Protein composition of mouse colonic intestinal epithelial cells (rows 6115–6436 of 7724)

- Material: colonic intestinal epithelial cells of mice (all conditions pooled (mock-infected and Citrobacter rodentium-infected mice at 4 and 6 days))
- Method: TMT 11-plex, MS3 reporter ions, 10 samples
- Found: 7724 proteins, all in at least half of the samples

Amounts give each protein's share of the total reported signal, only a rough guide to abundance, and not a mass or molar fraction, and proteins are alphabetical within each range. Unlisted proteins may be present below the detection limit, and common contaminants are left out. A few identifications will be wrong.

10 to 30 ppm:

| gene | protein name |
| --- | --- |
| Aar2 | Protein AAR2 homolog |
| Abcc10 | ATP-binding cassette sub-family C member 10 |
| Acta1 | Actin, alpha skeletal muscle |
| Acyp1 | Acylphosphatase-1 |
| Adat2 | tRNA-specific adenosine deaminase 2 |
| Aebp1 | Adipocyte enhancer-binding protein 1 |
| Afap1 | Actin filament-associated protein 1 |
| Aff4 | AF4/FMR2 family member 4 |
| Ak1 | Adenylate kinase isoenzyme 1 |
| Ak6 | Adenylate kinase isoenzyme 6 |
| Akap7 | A-kinase anchor protein 7 isoform gamma |
| Aktip | AKT-interacting protein |
| Alg11 | GDP-Man:Man(3)GlcNAc(2)-PP-Dol alpha-1,2-mannosyltransferase |
| Alpk1 | Alpha-protein kinase 1 |
| Ambp | Protein AMBP |
| Amot | Angiomotin |
| Anapc13 | Anaphase-promoting complex subunit 13 |
| Ankrd13c | Ankyrin repeat domain-containing protein 13C |
| Ankrd46 | Ankyrin repeat domain-containing protein 46 |
| Ap1s3 | AP-1 complex subunit sigma-3 |
| Arl5a | ADP-ribosylation factor-like protein 5A |
| Asf1a | Histone chaperone ASF1A |
| Atad5 | ATPase family AAA domain-containing protein 5 |
| Atp11a | Phospholipid-transporting ATPase IH |
| Atp4a | Potassium-transporting ATPase alpha chain 1 |
| Atr | Serine/threonine-protein kinase ATR |
| Atxn7l3b | Ataxin-7-like protein 3B |
| B3galt4 | Beta-1,3-galactosyltransferase 4 |
| B3gnt6 | Acetylgalactosaminyl-O-glycosyl-glycoprotein beta-1,3-N-acetylglucosaminyltransferase |
| B4galt3 | Beta-1,4-galactosyltransferase 3 |
| C4bpa | C4b-binding protein |
| Camk2g | Calcium/calmodulin-dependent protein kinase type II subunit gamma |
| Casp2 | Caspase-2 |
| Ccnb1 | G2/mitotic-specific cyclin-B1 |
| Ccnt2 | Cyclin-T2 |
| Cdadc1 | Cytidine and dCMP deaminase domain-containing protein 1 |
| Cdc34 | Ubiquitin-conjugating enzyme E2 R1 |
| Cdc37l1 | Hsp90 co-chaperone Cdc37-like 1 |
| Cdca5 | Sororin |
| Cdk5rap1 | Mitochondrial tRNA methylthiotransferase CDK5RAP1 |
| Cdkn2aipnl | CDKN2AIP N-terminal-like protein |
| Cdyl | Chromodomain Y-like protein |
| Cebpb | CCAAT/enhancer-binding protein beta |
| Cenph | Centromere protein H |
| Cenpp | Centromere protein P |
| Cenpu | Centromere protein U |
| Cep152 | Centrosomal protein of 152 kDa |
| Cep57 | Centrosomal protein of 57 kDa |
| Cep85 | Centrosomal protein of 85 kDa |
| Cept1 | Choline/ethanolaminephosphotransferase 1 |
| Chek1 | Serine/threonine-protein kinase Chk1 |
| Chfr | E3 ubiquitin-protein ligase CHFR |
| Ciao2b | Cytosolic iron-sulfur assembly component 2B |
| Ckmt2 | Creatine kinase S-type, mitochondrial |
| Clcn5 | H(+)/Cl(-) exchange transporter 5 |
| Clcn7 | H(+)/Cl(-) exchange transporter 7 |
| Cldnd1 | Claudin domain-containing protein 1 |
| Cmc1 | COX assembly mitochondrial protein homolog |
| Cnot7 | CCR4-NOT transcription complex subunit 7 |
| Coil | Coilin |
| Commd4 | COMM domain-containing protein 4 |
| Cox11 | Cytochrome c oxidase assembly protein COX11, mitochondrial |
| Cpb2 | Carboxypeptidase B2 |
| Ctnna2 | Catenin alpha-2 |
| Custos | Protein CUSTOS |
| Cwc25 | Pre-mRNA-splicing factor CWC25 homolog |
| Dcaf6 | DDB1- and CUL4-associated factor 6 |
| Dck | Deoxycytidine kinase |
| Ddx11 | ATP-dependent DNA helicase DDX11 |
| Degs1 | Sphingolipid delta(4)-desaturase DES1 |
| Dennd1a | DENN domain-containing protein 1A |
| Dennd2b | DENN domain-containing protein 2B |
| Dgke | Diacylglycerol kinase epsilon |
| Dhps | Deoxyhypusine synthase |
| Dhx40 | Probable ATP-dependent RNA helicase DHX40 |
| Dlgap5 | Disks large-associated protein 5 |
| Dnah17 | Dynein axonemal heavy chain 17 |
| Dok1 | Docking protein 1 |
| Dph5 | Diphthine methyl ester synthase |
| Dtnb | Dystrobrevin beta |
| Dtx2 | Probable E3 ubiquitin-protein ligase DTX2 |
| Dvl1 | Segment polarity protein dishevelled homolog DVL-1 |
| Ecd | Protein ecdysoneless homolog |
| Eef1a2 | Elongation factor 1-alpha 2 |
| Eif1ad | Probable RNA-binding protein EIF1AD |
| Epm2aip1 | EPM2A-interacting protein 1 |
| Ercc5 | DNA excision repair protein ERCC-5 |
| Ero1b | ERO1-like protein beta |
| Espl1 | Separin |
| Etv3 | ETS translocation variant 3 |
| Ext1 | Exostosin-1 |
| Fads1 | Acyl-CoA (8-3)-desaturase |
| Fam135a | Protein FAM135A |
| Fam174b | Membrane protein FAM174B |
| Fbxl4 | F-box/LRR-repeat protein 4 |
| Fez2 | Fasciculation and elongation protein zeta-2 |
| Fhl3 | Four and a half LIM domains protein 3 |
| Fmnl2 | Formin-like protein 2 |
| Foxj3 | Forkhead box protein J3 |
| Foxk2 | Forkhead box protein K2 |
| Fpgt | Fucose-1-phosphate guanylyltransferase |
| Frmpd1 | FERM and PDZ domain-containing protein 1 |
| Fxyd3 | FXYD domain-containing ion transport regulator 3 |
| Gabpb2 | GA-binding protein subunit beta-2 |
| Galc | Galactocerebrosidase |
| Galt | Galactose-1-phosphate uridylyltransferase |
| Gap43 | Neuromodulin |
| Ggcx | Vitamin K-dependent gamma-carboxylase |
| Gjb3 | Gap junction beta-3 protein |
| Gpbp1l1 | Vasculin-like protein 1 |
| Gstm6 | Glutathione S-transferase Mu 6 |
| Gstp2 | Glutathione S-transferase P 2 |
| Gtpbp3 | 5-taurinomethyluridine-[tRNA] synthase subunit GTPB3, mitochondrial |
| H2-Ab1 | H-2 class II histocompatibility antigen, A-K beta chain |
| Haspin | Serine/threonine-protein kinase haspin |
| Haus1 | HAUS augmin-like complex subunit 1 |
| Haus2 | HAUS augmin-like complex subunit 2 |
| Hif1an | Hypoxia-inducible factor 1-alpha inhibitor |
| Hmgn1 | Non-histone chromosomal protein HMG-14 |
| Hps1 | BLOC-3 complex member HPS1 |
| Hspa1l | Heat shock 70 kDa protein 1-like |
| Hyi | Putative hydroxypyruvate isomerase |
| Ifi44l | Interferon-induced protein 44-like |
| Ifitm3 | Interferon-induced transmembrane protein 3 |
| Igkv12-41 | Immunoglobulin kappa chain variable 12-41 |
| Ilkap | Integrin-linked kinase-associated serine/threonine phosphatase 2C |
| Immp1l | Mitochondrial inner membrane protease subunit 1 |
| Irak3 | Interleukin-1 receptor-associated kinase 3 |
| Itih3 | Inter-alpha-trypsin inhibitor heavy chain H3 |
| Kat2a | Histone acetyltransferase KAT2A |
| Kcnk1 | Potassium channel subfamily K member 1 |
| Kct2 | Keratinocyte-associated transmembrane protein 2 |
| Kdm2b | Lysine-specific demethylase 2B |
| Klhl25 | Kelch-like protein 25 |
| Klkb1 | Plasma kallikrein |
| Lamtor3 | Ragulator complex protein LAMTOR3 |
| Lgals2 | Galectin-2 |
| Lin9 | Protein lin-9 homolog |
| Llph | Protein LLP homolog |
| Lmcd1 | LIM and cysteine-rich domains protein 1 |
| Lmod1 | Leiomodin-1 |
| Lrig1 | Leucine-rich repeats and immunoglobulin-like domains protein 1 |
| Lrp6 | Low-density lipoprotein receptor-related protein 6 |
| Lrrc45 | Leucine-rich repeat-containing protein 45 |
| Ltbp4 | Latent-transforming growth factor beta-binding protein 4 |
| Ltbr | Tumor necrosis factor receptor superfamily member 3 |
| Map3k6 | Mitogen-activated protein kinase kinase kinase 6 |
| Max | Protein max |
| Mcrip2 | MAPK regulated corepressor interacting protein 2 |
| Meak7 | MTOR-associated protein MEAK7 |
| Med19 | Mediator of RNA polymerase II transcription subunit 19 |
| Med22 | Mediator of RNA polymerase II transcription subunit 22 |
| Mfge8 | Lactadherin |
| Mfsd14b | Hippocampus abundant transcript-like protein 1 |
| Mlf2 | Myeloid leukemia factor 2 |
| Mllt10 | Protein AF-10 |
| Mon1b | Vacuolar fusion protein MON1 homolog B |
| Mpnd | MPN domain-containing protein |
| Mppe1 | Metallophosphoesterase 1 |
| Mrfap1 | MORF4 family-associated protein 1 |
| Mrpl23 | Large ribosomal subunit protein uL23m |
| Mrtfa | Myocardin-related transcription factor A |
| Mtrf1 | Peptide chain release factor 1, mitochondrial |
| Mtrr | Methionine synthase reductase |
| Naa38 | N-alpha-acetyltransferase 38, NatC auxiliary subunit |
| Naaladl1 | Aminopeptidase NAALADL1 |
| Naip5 | Baculoviral IAP repeat-containing protein 1e |
| Ndufaf8 | NADH dehydrogenase [ubiquinone] 1 alpha subcomplex assembly factor 8 |
| Nfat5 | Nuclear factor of activated T-cells 5 |
| Nfatc2 | Nuclear factor of activated T-cells, cytoplasmic 2 |
| Nlrp10 | NACHT, LRR and PYD domains-containing protein 10 |
| Npm3 | Nucleoplasmin-3 |
| Nrf1 | Nuclear respiratory factor 1 |
| Nrip1 | Nuclear receptor-interacting protein 1 |
| Nrp2 | Neuropilin-2 |
| Nsmce1 | Non-structural maintenance of chromosomes element 1 homolog |
| Nsmce2 | E3 SUMO-protein ligase NSE2 |
| Nus1 | Dehydrodolichyl diphosphate synthase complex subunit Nus1 |
| Nxt1 | NTF2-related export protein 1 |
| Ophn1 | Oligophrenin-1 |
| Ormdl2 | ORM1-like protein 2 |
| Osbpl1a | Oxysterol-binding protein-related protein 1 |
| Osbpl6 | Oxysterol-binding protein-related protein 6 |
| P01631 | Ig kappa chain V-II region 26-10 |
| Pcsk9 | Proprotein convertase subtilisin/kexin type 9 |
| Pex10 | Peroxisome biogenesis factor 10 |
| Pggt1b | Geranylgeranyl transferase type-1 subunit beta |
| Pgpep1 | Pyroglutamyl-peptidase 1 |
| Phaf1 | Phagosome assembly factor 1 |
| Phf20l1 | PHD finger protein 20-like protein 1 |
| Phospho2 | Pyridoxal phosphate phosphatase PHOSPHO2 |
| Pigq | Phosphatidylinositol N-acetylglucosaminyltransferase subunit Q |
| Pla2g7 | Platelet-activating factor acetylhydrolase |
| Plaur | Urokinase plasminogen activator surface receptor |
| Plekha1 | Pleckstrin homology domain-containing family A member 1 |
| Plin4 | Perilipin-4 |
| Plpp6 | Polyisoprenoid diphosphate/phosphate phosphohydrolase PLPP6 |
| Pnisr | Arginine/serine-rich protein PNISR |
| Polr1h | DNA-directed RNA polymerase I subunit RPA12 |
| Pomp | Proteasome maturation protein |
| Pop4 | Ribonuclease P protein subunit p29 |
| Ppfia2 | Liprin-alpha-2 |
| Ppp1cc | Serine/threonine-protein phosphatase PP1-gamma catalytic subunit |
| Ppp2ca | Serine/threonine-protein phosphatase 2A catalytic subunit alpha isoform |
| Ppp2r3c | Serine/threonine-protein phosphatase 2A regulatory subunit B'' subunit gamma |
| Ppp3cb | Serine/threonine-protein phosphatase 2B catalytic subunit beta isoform |
| Praf2 | PRA1 family protein 2 |
| Prelid2 | PRELI domain-containing protein 2 |
| Prnp | Major prion protein |
| Ptdss2 | Phosphatidylserine synthase 2 |
| Ptrh1 | Probable peptidyl-tRNA hydrolase |
| Pxmp4 | Peroxisomal membrane protein 4 |
| Q5EBG8 | Uncharacterized protein C1orf50 homolog |
| Q5XFZ0 | UPF0711 protein C18orf21 homolog |
| Q8C5C9 | TPA-induced transmembrane protein homolog |
| Q9CWU4 | UPF0690 protein C1orf52 homolog |
| R3hcc1l | Coiled-coil domain-containing protein R3HCC1L |
| Rab11b | Ras-related protein Rab-11B |
| Rab29 | Ras-related protein Rab-7L1 |
| Rab4b | Ras-related protein Rab-4B |
| Rad54l2 | Helicase ARIP4 |
| Rap2b | Ras-related protein Rap-2b |
| Rcbtb1 | RCC1 and BTB domain-containing protein 1 |
| Rcbtb2 | RCC1 and BTB domain-containing protein 2 |
| Reps2 | RalBP1-associated Eps domain-containing protein 2 |
| Rex1bd | Required for excision 1-B domain-containing protein |
| Rhoc | Rho-related GTP-binding protein RhoC |
| Rnd3 | Rho-related GTP-binding protein RhoE |
| Rnf185 | E3 ubiquitin-protein ligase RNF185 |
| Rnpc3 | RNA-binding region-containing protein 3 |
| Rps6kb1 | Ribosomal protein S6 kinase beta-1 |
| Rsl24d1 | Probable ribosome biogenesis protein RLP24 |
| Rspry1 | RING finger and SPRY domain-containing protein 1 |
| Sap30l | Histone deacetylase complex subunit SAP30L |
| Sccpdh | Saccharopine dehydrogenase-like oxidoreductase |
| Sde2 | Splicing regulator SDE2 |
| Sdf2 | Stromal cell-derived factor 2 |
| Sdhaf1 | Succinate dehydrogenase assembly factor 1, mitochondrial |
| Selenow | Selenoprotein W |
| Sf3b4 | Splicing factor 3B subunit 4 |
| Sh3bp5l | SH3 domain-binding protein 5-like |
| Sidt2 | SID1 transmembrane family member 2 |
| Sinhcaf | SIN3-HDAC complex-associated factor |
| Slc23a2 | Solute carrier family 23 member 2 |
| Slc25a17 | Peroxisomal membrane protein PMP34 |
| Slc29a1 | Equilibrative nucleoside transporter 1 |
| Slc35f6 | Solute carrier family 35 member F6 |
| Slc66a2 | Solute carrier family 66 member 2 |
| Slc8a1 | Sodium/calcium exchanger 1 |
| Smad2 | Mothers against decapentaplegic homolog 2 |
| Snx15 | Sorting nexin-15 |
| Sparc | SPARC |
| Spon1 | Spondin-1 |
| Sppl3 | Signal peptide peptidase-like 3 |
| Srfbp1 | Serum response factor-binding protein 1 |
| Stard7 | StAR-related lipid transfer protein 7, mitochondrial |
| Stat5a | Signal transducer and activator of transcription 5A |
| Steap2 | Metalloreductase STEAP2 |
| Stk11 | Serine/threonine-protein kinase STK11 |
| Stk16 | Serine/threonine-protein kinase 16 |
| Supt20h | Transcription factor SPT20 homolog |
| Suv39h1 | Histone-lysine N-methyltransferase SUV39H1 |
| Sys1 | Protein SYS1 homolog |
| Szt2 | KICSTOR complex protein SZT2 |
| Tac1 | Protachykinin-1 |
| Taf5l | TAF5-like RNA polymerase II p300/CBP-associated factor-associated factor 65 kDa subunit 5L |
| Taok2 | Serine/threonine-protein kinase TAO2 |
| Tbpl1 | TATA box-binding protein-like 1 |
| Tfb2m | Dimethyladenosine transferase 2, mitochondrial |
| Them6 | Protein THEM6 |
| Themis3 | Protein THEMIS3 |
| Tinagl1 | Tubulointerstitial nephritis antigen-like |
| Tma7 | Translation machinery-associated protein 7 |
| Tmem141 | Transmembrane protein 141 |
| Tmem160 | Transmembrane protein 160 |
| Tmem161a | Transmembrane protein 161A |
| Tmem171 | Transmembrane protein 171 |
| Tmem208 | Transmembrane protein 208 |
| Tmem234 | Transmembrane protein 234 |
| Tnks | Poly [ADP-ribose] polymerase tankyrase-1 |
| Tor4a | Torsin-4A |
| Trex1 | Three-prime repair exonuclease 1 |
| Trim41 | E3 ubiquitin-protein ligase TRIM41 |
| Trmt61a | tRNA (adenine(58)-N(1))-methyltransferase catalytic subunit TRMT61A |
| Tsen2 | tRNA-splicing endonuclease subunit Sen2 |
| Tspan13 | Tetraspanin-13 |
| Ttc5 | Tetratricopeptide repeat protein 5 |
| Tti1 | TELO2-interacting protein 1 homolog |
| Ttyh2 | Protein tweety homolog 2 |
| Txlng | Gamma-taxilin |
| Txndc15 | Thioredoxin domain-containing protein 15 |
| Txnrd3 | Thioredoxin reductase 3 |
| Ube2s | Ubiquitin-conjugating enzyme E2 S |
| Ubl7 | Ubiquitin-like protein 7 |
| Ufm1 | Ubiquitin-fold modifier 1 |
| Ugt2a3 | UDP-glucuronosyltransferase 2A3 |
| Uqcc5 | Ubiquinol-cytochrome c reductase complex assembly factor 5 |
| Usf2 | Upstream stimulatory factor 2 |
| Usp40 | Ubiquitin carboxyl-terminal hydrolase 40 |
| Usp42 | Ubiquitin carboxyl-terminal hydrolase 42 |
| Utp14b | U3 small nucleolar RNA-associated protein 14 homolog B |
| Vamp3 | Vesicle-associated membrane protein 3 |
| Vma12 | Vacuolar ATPase assembly protein VMA12 |
| Vps26c | Vacuolar protein sorting-associated protein 26C |
| Vps72 | Vacuolar protein sorting-associated protein 72 homolog |
| Vrk3 | Serine/threonine-protein kinase VRK3 |
| Wdr91 | WD repeat-containing protein 91 |
| Whr1 | Winged helix repair factor 1 |
| Ydjc | Carbohydrate deacetylase |
| Yif1b | Protein YIF1B |
| Zbtb8os | Protein archease |
| Zdhhc15 | Palmitoyltransferase ZDHHC15 |
| Zdhhc9 | Palmitoyltransferase ZDHHC9 |
| Zfand3 | AN1-type zinc finger protein 3 |
| Zfyve27 | Protrudin |
| Zhx2 | Zinc fingers and homeoboxes protein 2 |
| Zmym3 | Zinc finger MYM-type protein 3 |
| Znf143 | Zinc finger protein 143 |
| Znf346 | Zinc finger protein 346 |
| Znf609 | Zinc finger protein 609 |
| Znrf2 | E3 ubiquitin-protein ligase ZNRF2 |
| Zswim8 | Zinc finger SWIM domain-containing protein 8 |